Title: ADAM9, Disintegrin and metalloproteinase domain-containing protein 9, Homo sapiens (entries 1 to 240 of 720)

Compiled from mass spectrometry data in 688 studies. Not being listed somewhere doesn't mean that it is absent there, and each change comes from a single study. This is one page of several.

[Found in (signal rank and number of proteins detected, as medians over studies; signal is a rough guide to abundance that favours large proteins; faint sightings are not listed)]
• MRC-5 cells — rank 630 of 5900 (1 study)
• MRC-5 cells (Homo sapiens with Simian adenovirus Y25 with Severe acute respiratory syndrome coronavirus 2) — rank 720 of 5900 (1 study)
• aortic smooth muscle cells — rank 680 of 5300 (1 study)
• sweat — rank 290 of 920 (2 studies, 280 to 290)
• valve interstitial cells — rank 870 of 7600 (1 study)
• KM12SM cells — rank 850 of 6700 (1 study)
• cytotrophoblast progenitor cells — rank 590 of 2900 (1 study)
• H226 cells — rank 650 of 3100 (1 study)
• feces — rank 290 of 610 (1 study)
• LM2 cells — rank 1000 of 7400 (1 study)
• urothelial cells (Homo sapiens with BK polyomavirus) — rank 1100 of 7500 (1 study)
• A-498 cells — rank 950 of 5300 (2 studies, 900 to 1000)
• coronary artery smooth muscle cells — rank 840 of 4000 (1 study)
• AGS cells — rank 970 of 5300 (3 studies, 970 to 2300)
• urothelial cells — rank 1200 of 7500 (1 study)
• induced hepatocytes — rank 1100 of 5900 (1 study)
• SNU-C5 cells (Homo sapiens with Escherichia coli) — rank 1400 of 9100 (1 study)
• DKFZ-BT66 cells — rank 1100 of 5700 (1 study)
• KM12C cells — rank 1200 of 6800 (1 study)
• Calu-3 cells — rank 1200 of 7400 (2 studies, 960 to 1500)
• BT-549 cells — rank 1200 of 7000 (3 studies, 750 to 3800)
• SNU-C5 cells — rank 1300 of 8000 (1 study)
• astrocytes — rank 1000 of 4800 (2 studies, 820 to 1200)
• hTERT RPE-1 cells — rank 1200 of 7100 (3 studies, 810 to 2500)
• DKFZ-BT40 cells — rank 1100 of 5600 (1 study)
• SU.86.86 cells — rank 1300 of 7900 (1 study)
• Calu-3 cells (Homo sapiens with Severe acute respiratory syndrome coronavirus 2) — rank 1300 of 7400 (4 studies, 1200 to 1500)
• HCCLM3 cells — rank 1200 of 5800 (1 study)
• DU145 cells — rank 1200 of 6200 (2 studies, 850 to 1600)
• CFPAC-1 cells — rank 740 of 2200 (2 studies, 720 to 750)
• astrocytes (Homo sapiens with Severe acute respiratory syndrome coronavirus 2) — rank 1200 of 5600 (1 study)
• bronchoalveolar lavage fluid — rank 720 of 2000 (1 study)
• amniotic fluid cells — rank 680 of 1800 (3 studies, 590 to 1600)
• fibroblasts (Homo sapiens with Murine respirovirus) — rank 1400 of 7300 (1 study)
• ARPE-19 cells — rank 1300 of 6600 (2 studies, 1300 to 1400)
• VL-17A cells — rank 1300 of 6100 (1 study)
• BT-20 cells — rank 1500 of 8100 (1 study)
• 3D bone model — rank 970 of 3300 (1 study)
• astrocytes (Homo sapiens with Human immunodeficiency virus 1 with Severe acute respiratory syndrome coronavirus 2) — rank 1300 of 5600 (1 study)
• kidney tubular epithelial cells — rank 1600 of 9200 (1 study)
• foreskin fibroblasts — rank 1200 of 5100 (2 studies, 750 to 1700)
• N/TERT-1 keratinocytes — rank 1400 of 6900 (1 study)
• semen — rank 460 of 720 (1 study)
• mesangial cells — rank 1400 of 6800 (1 study)
• endothelial cells — rank 1100 of 4300 (1 study)
• SW1990 cells — rank 1400 of 7000 (1 study)
• A549-hACE2 cells — rank 1400 of 6700 (1 study)
• KM12L4a cells — rank 1300 of 5600 (1 study)
• 1BR3-hTERT cells — rank 1500 of 7400 (1 study)
• fibroblasts — rank 1400 of 6800 (5 studies, 1300 to 2700)
• renal proximal tubular epithelial cells — rank 1500 of 7500 (1 study)
• A549-hACE2 cells (Homo sapiens with Severe acute respiratory syndrome coronavirus 2) — rank 1400 of 6700 (1 study)
• placenta barrier model — rank 1500 of 7000 (1 study)
• iPSC-derived astrocytes — rank 1500 of 6800 (4 studies, 1000 to 2500)
• renal proximal tubular epithelial cells (Homo sapiens with BK polyomavirus) — rank 1500 of 7500 (1 study)
• mesenchymal stem cells — rank 1500 of 6900 (2 studies, 580 to 2400)
• OECM-1 cells — rank 1500 of 6700 (1 study)
• iPSC-derived astrocytes (Homo sapiens with JC polyomavirus) — rank 1600 of 7600 (1 study)
• HSMM-C3 cells — rank 1200 of 4100 (1 study)
• proximal tubular epithelial cells — rank 1400 of 6400 (1 study)
• soleus muscle — rank 1400 of 5800 (1 study)
• bladder cancer cell lines — rank 1300 of 4900 (1 study)
• neuroepithelial stem cells — rank 1100 of 3200 (1 study)
• retinal pigment epithelium — rank 1600 of 7100 (1 study)
• pericytes — rank 1500 of 6500 (1 study)
• pericytes (Homo sapiens with Severe acute respiratory syndrome coronavirus 2) — rank 1500 of 6500 (1 study)
• differentiated neural progenitor cells — rank 1500 of 5900 (1 study)
• cerebrospinal fluid — rank 660 of 1200 (6 studies, 250 to 1000)
• LX-2 cells — rank 1700 of 7300 (2 studies, 720 to 2600)
• HaCaT cells (Homo sapiens with Human alphaherpesvirus 1) — rank 1500 of 5800 (1 study)
• gastric cancer cell lines — rank 1700 of 7500 (1 study)
• NCI-H292 cells — rank 1500 of 6000 (1 study)
• hepatic stellate cells — rank 1600 of 6400 (1 study)
• ovarian clear cell carcinoma cells — rank 1600 of 6100 (1 study)
• granulosa cells — rank 1500 of 5700 (1 study)
• pancreatic cancer cell lines — rank 1200 of 3500 (1 study)
• pericytes (Homo sapiens with Human immunodeficiency virus 1 with Severe acute respiratory syndrome coronavirus 2) — rank 1600 of 6500 (1 study)
• intestinal epithelial cell monolayers — rank 1500 of 5500 (1 study)
• bronchial epithelial cells (Homo sapiens with Severe acute respiratory syndrome coronavirus 2) — rank 1500 of 5400 (1 study)
• NCI-H1568 cells — rank 1700 of 7200 (1 study)
• iPSC-derived retinal pigment epithelium — rank 1800 of 7600 (1 study)
• HFFF2 cells — rank 1700 of 6700 (1 study)
• LS180 cells — rank 2200 of 11000 (1 study)
• HPAF-II cells — rank 1100 of 2700 (3 studies, 830 to 1200)
• GSC456 glioblastoma stem cells — rank 1800 of 7000 (1 study)
• thoracic aorta — rank 1700 of 6800 (1 study)
• MFM223 and MDA-MB-231 cells — rank 1800 of 6900 (1 study)
• ECRF24 cells — rank 1200 of 3300 (1 study)
• cultured adipocytes — rank 1600 of 6000 (1 study)
• iPSC-derived cardioids — rank 1400 of 4600 (1 study)
• intestinal organoids — rank 740 of 1200 (2 studies, 460 to 1000)
• A549 cells (Homo sapiens with Simian adenovirus Y25 with Severe acute respiratory syndrome coronavirus 2) — rank 1700 of 6400 (1 study)
• Ishikawa cells — rank 1600 of 5400 (2 studies, 1300 to 1900)
• pancreatic stellate cells — rank 1400 of 4200 (1 study)
• HUVEC-CS cells — rank 1700 of 5900 (1 study)
• HFFF-TERT fibroblasts (Homo sapiens with Human betaherpesvirus 5) — rank 1900 of 7000 (2 studies, 1800 to 1900)
• dermal fibroblasts — rank 1700 of 5900 (5 studies, 670 to 2700)
• endothelial colony forming cells — rank 2000 of 8300 (1 study)
• bronchial epithelial cells — rank 1500 of 4600 (2 studies, 1200 to 1800)
• synovial fibroblasts — rank 1700 of 6000 (1 study)
• GP2d cells — rank 1800 of 6200 (1 study)
• bronchial epithelial cells (Homo sapiens with Severe acute respiratory syndrome-related coronavirus) — rank 1700 of 5400 (1 study)
• sperm — rank 1600 of 5000 (3 studies, 1400 to 3300)
• low-grade serous ovarian carcinoma cell lines — rank 1700 of 5500 (1 study)
• Panc 10.05 cells — rank 1700 of 5500 (1 study)
• osteoblasts — rank 2000 of 7100 (1 study)
• HPAC cells — rank 1200 of 2400 (3 studies, 890 to 1200)
• K029A cells — rank 1900 of 6600 (1 study)
• OE33 cells — rank 1600 of 4600 (2 studies, 1300 to 1900)
• enteroids — rank 1900 of 6300 (1 study)
• IMR-90 cells — rank 2100 of 7500 (1 study)
• HUVEC — rank 1900 of 6500 (5 studies, 1200 to 3200)
• glioblastoma primary cells — rank 1400 of 3200 (1 study)
• urine — rank 1000 of 1700 (4 studies, 610 to 1100)
• ACHN cells — rank 1400 of 3400 (1 study)
• HLE-B3 cells — rank 1600 of 4600 (1 study)
• HMC3 cells — rank 2200 of 8100 (2 studies, 1300 to 3100)
• A549 cells — rank 2000 of 6900 (21 studies, middle half 1700 to 3200)
• Tig120 fibroblasts — rank 1400 of 3500 (1 study)
• blood outgrowth endothelial cells — rank 2300 of 8300 (1 study)
• tear fluid — rank 1100 of 2100 (2 studies, 900 to 1400)
• RCC4 cells — rank 2000 of 6300 (1 study)
• colon organoids — rank 2100 of 7500 (1 study)
• HFFF-TERT fibroblasts (Homo sapiens with Vaccinia virus) — rank 2100 of 6900 (2 studies, 1200 to 2900)
• 1321N1 cells — rank 2600 of 11000 (1 study)
• bone marrow mesenchymal stem cells — rank 1700 of 4400 (2 studies, 740 to 2600)
• podocytes — rank 1300 of 2900 (1 study)
• iPSC-derived neural cells — rank 2300 of 8300 (1 study)
• AC16 cells (Homo sapiens with Severe acute respiratory syndrome coronavirus 2) — rank 1700 of 4400 (1 study)
• Hs 578T cells — rank 1900 of 5800 (1 study)
• HFFF-TERT fibroblasts — rank 2100 of 6900 (2 studies, 1300 to 2900)
• A549-ACE2 cells — rank 2000 of 6000 (2 studies, 1700 to 2200)
• fibroblasts (Homo sapiens with Human betaherpesvirus 5) — rank 2100 of 6900 (1 study)
• SK-OV-3 cells — rank 1700 of 4400 (2 studies, 1300 to 2100)
• kidney endothelial cells — rank 2400 of 8500 (1 study)
• RH36 cells — rank 1700 of 4300 (1 study)
• brain microvascular endothelial cells — rank 1800 of 4900 (5 studies, 1500 to 3600)
• brain endothelial cells — rank 2400 of 8500 (1 study)
• JJN-3 cells — rank 2400 of 8400 (1 study)
• NCI-H929 cells — rank 2400 of 8500 (1 study)
• skin fibroblasts — rank 1700 of 4300 (4 studies, 1500 to 2700)
• cardiac fibroblasts — rank 1700 of 3900 (1 study)
• NCI-H1975 cells — rank 2400 of 7900 (1 study)
• H4 cells — rank 1900 of 5100 (1 study)
• aortic endothelial cells — rank 2500 of 8600 (1 study)
• glioma stem cells — rank 2300 of 7000 (3 studies, 130 to 3600)
• tumor — rank 2100 of 6200 (1 study)
• H441 cells — rank 2400 of 7600 (3 studies, 1100 to 3200)
• cholangiocytes — rank 2300 of 7500 (1 study)
• IGROV1 cells — rank 2000 of 5200 (1 study)
• low-grade serous ovarian cancer cells — rank 1600 of 3400 (1 study)
• coronary artery endothelial cells — rank 1900 of 4800 (1 study)
• cancer-associated fibroblasts — rank 2300 of 6700 (2 studies, 2200 to 2300)
• SK-MEL-147 cells — rank 2500 of 8000 (1 study)
• A549 cells (Homo sapiens with Human adenovirus C serotype 5) — rank 2100 of 5600 (1 study)
• liver endothelial cells — rank 2500 of 8400 (1 study)
• cervical squamous cell carcinoma cells — rank 2200 of 6300 (1 study)
• tumor pericytes — rank 2100 of 5600 (1 study)
• cultured breast cell line — rank 2300 of 6900 (1 study)
• luminal progenitor cells — rank 2100 of 5800 (1 study)
• skeletal muscle fibers — rank 1400 of 2400 (1 study)
• choroid plexus organoids — rank 2200 of 6300 (1 study)
• cardiac endothelial cells — rank 2600 of 8400 (1 study)
• MIA PaCa-2 cells — rank 2200 of 6100 (8 studies, middle half 1800 to 2600)
• HT-1080 cells — rank 2600 of 8200 (3 studies, 1400 to 2700)
• CuFi-5 cells — rank 1700 of 3700 (1 study)
• epidermis — rank 1200 of 1900 (1 study)
• Capan-2 cells — rank 1700 of 3600 (2 studies, 1300 to 2100)
• BJ-5ta cells — rank 2300 of 6400 (1 study)
• lung endothelial cells — rank 2600 of 8500 (1 study)
• MEL202 R625G-DEG cells — rank 2600 of 7900 (1 study)
• iPSC-derived endothelial cells — rank 2400 of 6700 (1 study)
• intestinal organoid monolayers (Homo sapiens with microbial community) — rank 2300 of 6300 (1 study)
• MDA-MB-435 cells — rank 1300 of 2000 (1 study)
• A431 cells — rank 2600 of 8000 (2 studies, 2200 to 3000)
• Panc-1 cells — rank 2400 of 6600 (5 studies, 2300 to 3300)
• Huh7 cells (Homo sapiens with SARS coronavirus) — rank 2300 of 6500 (1 study)
• EGI-1 cells — rank 2200 of 5800 (1 study)
• HT-29 cells — rank 2500 of 7100 (6 studies, 1900 to 3800)
• carotid atherosclerotic plaque — rank 1900 of 4400 (1 study)
• OV231 cells — rank 2500 of 7200 (1 study)
• monocyte-derived macrophages — rank 2200 of 5700 (7 studies, 1500 to 3300)
• GAMG cells — rank 2500 of 7000 (2 studies, 2400 to 2500)
• ES-2 cells — rank 2100 of 4800 (1 study)
• EBC-1 cells — rank 2500 of 7100 (1 study)
• craniopharyngioma — rank 2200 of 5300 (1 study)
• RPE1 cells — rank 1900 of 3800 (4 studies, 1500 to 2100)
• KM12 cells — rank 2200 of 5500 (2 studies, 1400 to 3100)
• A1847 cells — rank 2000 of 4400 (1 study)
• AsPC-1 cells — rank 1900 of 4000 (3 studies, 1600 to 2800)
• gingival fibroblasts (Homo sapiens with Human alphaherpesvirus 1) — rank 2200 of 5200 (1 study)
• RD cells — rank 2700 of 7700 (2 studies, 1200 to 4200)
• MCF7 and T47D cells — rank 2600 of 7400 (1 study)
• A549-ACE2 cells (Homo sapiens with Severe acute respiratory syndrome coronavirus 2) — rank 2400 of 6000 (2 studies, 2200 to 2600)
• blood platelets — rank 2000 of 4100 (1 study)
• prostate cancer cells — rank 2800 of 8400 (2 studies, 1000 to 4600)
• Ewing sarcoma cells — rank 2600 of 7300 (1 study)
• SNU-423 cells — rank 2500 of 6600 (1 study)
• HCT-15 cells — rank 2300 of 5900 (2 studies, 2000 to 2700)
• OVCAR-8 cells — rank 2400 of 6300 (2 studies, 1000 to 3800)
• Caki-2 cells — rank 1800 of 3300 (1 study)
• LS1034 cells — rank 2700 of 7900 (1 study)
• DLD-1 cells — rank 2500 of 6600 (5 studies, 1900 to 4200)
• bone marrow mesenchymal stromal cells — rank 2400 of 5800 (1 study)
• liver sinusoidal endothelial cells — rank 2600 of 6800 (1 study)
• BJ fibroblasts — rank 1600 of 2500 (1 study)
• U251 cells — rank 2300 of 5400 (3 studies, 1600 to 2500)
• A549-ACE2 cells (Homo sapiens with Severe acute respiratory syndrome-related coronavirus) — rank 2400 of 5700 (1 study)
• UM-UC-3 cells — rank 2000 of 4100 (2 studies, 1800 to 2200)
• pleura — rank 2300 of 5500 (1 study)
• amnion — rank 1400 of 2100 (1 study)
• SK-MEL-28 cells — rank 3300 of 11000 (1 study)
• pancreatic cancer cells — rank 2600 of 7000 (2 studies, 1500 to 3800)
• iPSC-derived macrophages — rank 2300 of 5300 (3 studies, 1600 to 2500)
• MDA-MB-231 cells — rank 2200 of 4900 (27 studies, middle half 1700 to 2900)
• Huh7 cells — rank 2700 of 7300 (10 studies, middle half 1500 to 3100)
• SKOV3-IP1 cells — rank 2500 of 6300 (1 study)
• THP-1 macrophages (Homo sapiens with Vaccinia virus) — rank 2700 of 7200 (1 study)
• JHOC-5 cells — rank 2600 of 6900 (2 studies, 2400 to 2900)
• fibroblasts (Homo sapiens with human cytomegalovirus) — rank 2600 of 6600 (1 study)
• glioblastoma cells — rank 2700 of 7200 (3 studies, 1800 to 3700)
• Caco-2 cells — rank 2500 of 5900 (2 studies, 2300 to 2700)
• HFFF2 cells (Homo sapiens with Human betaherpesvirus 5) — rank 2700 of 6800 (1 study)
• SUIT-2 cells — rank 1600 of 2300 (2 studies, 1400 to 1700)
• RMG-1 cells — rank 1600 of 2500 (1 study)
• SUM159PT cells — rank 2700 of 6800 (2 studies, 2100 to 3300)
• differentiated neurons — rank 1900 of 3200 (1 study)
• keratinocytes — rank 2100 of 4100 (6 studies, 1400 to 2800)
• NUGC-4 cells — rank 1600 of 2300 (1 study)
• U2OS cells — rank 2900 of 7500 (8 studies, middle half 2600 to 3900)
• SCC13 cells — rank 2200 of 4400 (1 study)
• QBI-293 cells — rank 2800 of 7000 (1 study)
• MDA-MB-468 cells — rank 3100 of 8800 (2 studies)
• colorectal tumor — rank 3300 of 10000 (1 study)
• Huh7 cells (Homo sapiens with Severe acute respiratory syndrome coronavirus 2) — rank 2900 of 7600 (1 study)
• AC16 cells — rank 2700 of 6500 (2 studies, 1900 to 3500)
• T24 cells — rank 3000 of 7700 (2 studies, 2200 to 3700)
• HCT116 cells — rank 2600 of 6000 (25 studies, middle half 2000 to 3100)
• monocyte-derived mature dendritic cells (Homo sapiens with Human alphaherpesvirus 2) — rank 2100 of 3900 (1 study)
• monocyte-derived mature dendritic cells — rank 2100 of 3900 (1 study)